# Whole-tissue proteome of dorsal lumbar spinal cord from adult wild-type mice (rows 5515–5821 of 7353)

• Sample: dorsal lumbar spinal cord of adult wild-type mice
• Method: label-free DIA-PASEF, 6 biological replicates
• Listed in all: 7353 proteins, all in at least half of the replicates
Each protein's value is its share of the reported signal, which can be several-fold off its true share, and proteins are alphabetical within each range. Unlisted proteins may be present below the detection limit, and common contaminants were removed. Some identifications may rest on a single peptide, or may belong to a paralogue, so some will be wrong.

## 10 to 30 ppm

• Abcc1
• Abcg1
• Abhd17c
• Adcy1
• Adgrb1
• Aftph
• Agmo
• Akt1s1
• Ankle2
• Ankrd28
• Ano4
• Aqr
• Arhgef18
• Ascc1
• Ash2l
• Atp11a
• Atp11c
• Atrn
• Atxn3
• Baalc
• Bag4
• Baz1b
• Bod1l
• Bop1
• Btbd1
• Cacnb2/Cacnb3/Cacnb4
• Cacng7
• Casq1
• Ccdc85a
• Ccdc9
• Ccsap
• Cd2bp2
• Cdh1
• Cdk9
• Cdkn2aip
• Cgnl1
• Cnn2
• Cnot7
• Cntn6
• Coa3
• Cog2
• Commd6
• Coq4
• Cox16
• Cpne8
• Crhbp
• Crlf3
• Ctdp1
• Ctdsp1
• Ctsf
• Ctsh
• Cyb5r4
• Cyp27a1
• Cyp4x1
• Cyth2
• Dapk1
• Depdc5
• Dgat1
• Dhx57
• Dusp22
• Dvl1
• Dvl3
• Dym
• EEF1AKNMT
• Eogt
• Exosc9
• F13a1
• Fam241b
• Fars2
• Fbln5
• Fbxw8
• Fkbp9
• Ganc
• Gfm2
• Golga1
• Gpr89
• Gramd4
• Grin2b
• Gtf2a2
• Gtf2f1
• Gtf3c4
• Hdac5
• Hmgcs2
• Hykk
• Ifit3
• Ift140
• Ift172
• Igsf9b
• Ikbkg
• Ipcef1
• Ipo13
• Ireb2
• Itfg2
• Itgb3
• Jakmip1
• Jcad
• Jpt1
• Kank2
• Kcna4
• Kcnd1
• Kcnn1
• Kcnn2
• Kdelr1/Kdelr2
• Kif21b
• Ldhd
• Leprotl1
• Lgals3
• Lgals3bp
• Lig3
• Lonp2
• Lrfn1
• Lrig1
• Lrrc20
• Lrrc8d
• Lrtm2
• Lsg1
• Lyrm7
• Man2b1
• Manba
• Mapkap1
• Mast4
• Mb
• Mertk
• Mest
• Mettl9
• Mfge8
• Mib2
• Mif4gd
• Mocs2
• Mpv17
• Mrpl54
• Mrps17
• Mrps18b
• Mturn
• Mtus2
• Mylk
• Myof
• Nasp
• Ncbp2
• Nek1
• Neu4
• Nfib
• Nfx1
• Nipal4
• Nkain2
• Nme7
• Nop14
• Nos3
• Nptxr
• Nrbf2
• Nrp2
• Nsmf
• Ntsr2
• Nudt17
• Nup37
• Nup43
• Nup50
• Nup58
• Nup62
• Osbpl5
• Paqr9
• Parp12
• Patl1
• Paxbp1
• Pde10a
• Pde9a
• Pecam1
• Pex3
• Pih1d1
• Plekha7
• Plpp4
• Pmch
• Pnkp
• Podxl2
• Pold1
• Pomt2
• Ppp1r8
• Prmt7
• Prmt9
• Prpf40a
• Ptcd2
• Pum2
• Pxn
• R3hcc1
• Rab3ip
• Rabac1
• Rbm15
• Rbm26
• Reep3
• Rhbdl3
• Rhoq
• Rhpn2
• Rmnd5a
• Rnf181
• Rpf2
• Rps6kc1
• Samd4b
• Scaf8
• Sec22a
• Serinc3
• Sfr1
• Sh3bp1
• Sh3bp5l
• Shisa8
• Slc13a5
• Slc25a16
• Slc25a24
• Slc25a35
• Slc33a1
• Slc41a3
• Slc5a7
• Slc6a13
• Slc7a1
• Slc7a6
• Slc9a8
• Smarcd3
• Smim8
• Snx11
• Snx14
• Spata13
• Spata2
• Spta1
• Stard5
• Strip1
• Sugct
• Sumf2
• Tcaf1
• Tenm2
• Tfcp2
• Th
• Thoc5
• Tle3
• Tmem115
• Tmem135
• Tmem161a
• Tmem192
• Tmem38a
• Tpm2
• Tradd
• Trmu
• Tsc22d3
• Ttc30a2
• Ttc33
• Ttc39a
• Ttc5
• Ttc9b
• Tubgcp6
• Ube2e1
• Unc45a
• Wdr12
• Xdh
• Xkr6
• Xpo6
• Xxylt1
• Yipf5
• Ypel5
• Zc3h15
• Zcchc18
• Zcchc24
• Zdhhc3
• Zmat2
• Zmym4
• Znf330
• Znf598

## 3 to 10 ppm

• Acp2
• Acss3
• Adam17
• Adck5
• Ago3
• Atg2a
• Atp6v0a2
• Cdkl5
• Cers6
• Cnot11
• Dda1
• Dph2
• Ece1
• Erbb4
• Fcgrt
• Ggt5
• Ghdc
• Golm2
• Grin3a
• Jhy
• Magee1
• Man1b1
• Map3k20
• Mrpl34
• Nkrf
• Nup188
• Phf6
• Plekhm2
• Polb
• Pus7
• Rcsd1
• Rictor
• Rnf157
• Rundc3b
• Soat1
• Sptlc1
• Ss18l1
• Tmem38b
• Trim16
• Ugcg
• Vamp8
• Wdr43
• Ythdc2